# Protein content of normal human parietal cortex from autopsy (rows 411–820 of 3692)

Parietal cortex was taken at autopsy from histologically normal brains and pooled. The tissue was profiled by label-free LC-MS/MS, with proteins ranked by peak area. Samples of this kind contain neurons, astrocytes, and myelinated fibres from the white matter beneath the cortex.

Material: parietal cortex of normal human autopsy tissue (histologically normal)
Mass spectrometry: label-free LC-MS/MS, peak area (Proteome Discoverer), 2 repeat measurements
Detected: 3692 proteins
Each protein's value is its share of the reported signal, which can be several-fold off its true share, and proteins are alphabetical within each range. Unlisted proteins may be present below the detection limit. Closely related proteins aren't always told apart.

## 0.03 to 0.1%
ACTR1A; ADD2; AP2S1; ATP6V1H; CCT8; CLTB; CYCS; EIF4A2; GNG2; GRHPR.
HP; NDUFA10; NDUFA9; NDUFS2; NRCAM; OXR1; PCMT1; PHGDH; RAB7A; RPLP2.
RTN1; STX2; TALDO1.

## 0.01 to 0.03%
AARS1; ABHD10; ACAT2; ACLY; ACP1; ACSL5; ACTN2; ACTN3; ACTR1B; ACTR2; ACTR3; ADAM23.
ADD3; ADH5; AFG3L2; AHCY; AHCYL1; AHCYL2; AKAP12; AKR1B1; AKR7A2; ALCAM; ALDH1A1; ALDH1L1.
ALDH1L2; ALDH4A1; ALDH6A1; ALDH9A1; ANK3; ANXA5; AP1B1; APOD; APOO; AQP4; ARF3; ARF4.
ARHGAP1; ARL3; ARL6IP1; ARL6IP5; ARL8A; ARL8B; ARPC1A; ARPC2; ARPC4; ARPC5L; ATIC; ATP2A3.
ATP2C1; ATP5F1E; ATP5MF; ATP5MG; ATP6V1C1; ATP6V1D; ATP6V1F; ATP8A1; BDH1; CACYBP; CADM1; CALB1.
CALR; CAMKV; CAP1; CAP2; CAPN1; CAPZA2; CAPZB; CCT2; CCT3; CCT4; CCT5; CCT6A.
CCT7; CD59; CD93; CDC42; CDH2; CISD1; CLDN11; CLTA; CLVS1; CNTNAP2; COTL1; COX7A2.
CPLX1; CPLX2; CPNE2; CPNE7; CRYZ; CSE1L; CSNK2A1; CSTB; CTNNA2; CYB5R3; CYFIP1; CYFIP2.
CYRIB; DCLK1; DCTN1; DCTN2; DDT; DECR1; DLG4; DLST; DMXL2; DNAJC6; DNM1L; DPYSL5.
DSTN; DUSP3; DYNLT3; ECH1; ECHS1; EEF1D; EEF1G; EEF2; EFHD2; EHD1; EHD3; EIF4A1.
EIF4A3; EPB41; EPB41L2; EPHX1; EPPK1; ERP29; ETFA; ETFB; EZR; FAHD1; FARSB; FASN.
FGB; FGG; FH; FKBP2; FKBP4; FLOT1; FXYD6; GANAB; GATD3B; GDA; GDAP1; GLS2.
GNA11; GNAZ; GNB5; GNPDA1; GNPDA2; GPD2; GPM6B; GSTM2; H1-3; H1-4; H2BC12; HADHA.
HADHB; HAPLN1; HIBADH; HK2; HMGB1; HNRNPA1; HNRNPA2B1; HNRNPAB; HNRNPC; HNRNPH1; HNRNPH2; HNRNPM.
HNRNPR; HPCA; HPCAL1; HPCAL4; HPR; HPRT1; HRAS; HSPA12B; IDH3B; IDH3G; IGHG1; IGKC.
ILF2; IMPA1; ISOC2; ITPKB; KBTBD11; KIF5A; KIF5B; KIF5C; KPNB1; KRAS; KRT4; KRT80.
L1CAM; LAMP2; LETM1; LGALSL; LSAMP; MAG; MAOB; MAP2K1; MAP2K2; MAPRE2; MARCKS; MAT2A.
MATR3; MICOS13; MPDZ; MSN; MT-ND5; MT1G; MTCH2; MTPN; MYH10; MYH9; MYL12A; MYL6.
MYL6B; MYO5A; NAP1L1; NAPA; NAPG; NAXE; NCALD; NCAM2; NCAN; NDRG4; NDUFA12; NDUFA13.
NDUFA2; NDUFA6; NDUFA7; NDUFA8; NDUFB10; NDUFB9; NDUFC2; NDUFS5; NDUFS6; NDUFS8; NEDD8; NEGR1.
NHERF1; NIPSNAP1; NIPSNAP2; NME1; NME2; NME2P1; NPTN; NRAS; NRGN; OGDH; OPA1; OPCML.
PADI2; PAFAH1B1; PAFAH1B2; PAICS; PAK1; PALM; PC; PCSK1N; PDCD6IP; PDHA1; PDIA3; PDIA6.
PDXK; PDXP; PEA15; PFKL; PGD; PGM1; PGRMC1; PHYHIP; PHYHIPL; PIN1; PIP4K2A; PIP4K2B.
PLCB1; PPA1; PPIB; PPP1CA; PPP1CB; PPP1CC; PPP2R5D; PPP3CC; PPT1; PREP; PRKACA; PRKACB.
PRKAR2A; PRKAR2B; PRKCA; PRKCB; PRKCG; PRPH; PRXL2A; PSAT1; PSD3; PTPA; PURA; RAB11B.
RAB18; RAB2B; RAB5A; RAB5B; RAB5C; RAP1A; RAP1B; RAP1BL; RAP1GDS1; RBMXL1; RDX; RFTN1.
RHOB; RHOG; RHOQ; RNH1; RPH3A; RPL23; RPL38; RPLP0; RPLP1; RPS27A; RPS5; RPSA.
RUFY3; S100B; SARS1; SCAMP1; SCCPDH; SDHA; SDHB; SELENBP1; SEPTIN10; SEPTIN9; SFPQ; SFXN1.
SFXN3; SH3BGRL; SH3GLB2; SHMT2; SLC12A5; SLC17A7; SLC25A13; SLC25A18; SLC25A22; SLC4A4; SLC6A1; SLIRP.
SPTB; SPTBN2; SRSF3; STIP1; STX7; SUMO2; SUMO3; SV2A; SYN3; SYNGR3; SYNJ1; SYPL1.
SYT2; TAGLN3; TBCA; TCP1; TF; TMOD2; TMSB10; TOMM70; TPP1; TPPP3; TPT1; TRIM2.
TSC22D1; TXN; UBE2L5; UBE2M; UBE2N; UBE2V1; UBE2V2; UQCRB; UQCRFS1; UQCRH; USP5; VAMP1.
VAPB; VPS35; WDR1.